## CTHT_0074470 – Maintenance of telomere capping protein 1, Chaetomium thermophilum

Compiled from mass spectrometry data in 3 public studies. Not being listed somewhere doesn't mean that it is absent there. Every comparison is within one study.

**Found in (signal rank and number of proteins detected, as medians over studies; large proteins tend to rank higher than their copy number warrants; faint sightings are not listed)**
- cultured cells; no. 1100 of 5000 (1 study)
- mycelium; no. 1400 of 3700 (1 study)

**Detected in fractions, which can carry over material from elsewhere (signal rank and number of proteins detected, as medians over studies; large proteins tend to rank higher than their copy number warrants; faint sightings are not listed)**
- cultured cells, high-molecular-weight SEC fractions; no. 330 of 3000 (1 study)